HCH1 (Hch1p), Candida albicans

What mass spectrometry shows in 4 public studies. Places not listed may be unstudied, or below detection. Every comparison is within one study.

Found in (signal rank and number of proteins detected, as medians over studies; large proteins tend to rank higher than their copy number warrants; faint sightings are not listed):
* cultured cells [rank 590 of 3600 (3 studies, 420 to 810)]
* bone marrow-derived macrophages (Mus musculus with Candida albicans) [rank 3100 of 9300 (1 study)]

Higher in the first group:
* YNB-NAG vs YNB minimal medium, in Candida albicans SC5314 cells: 3.7x (n=4)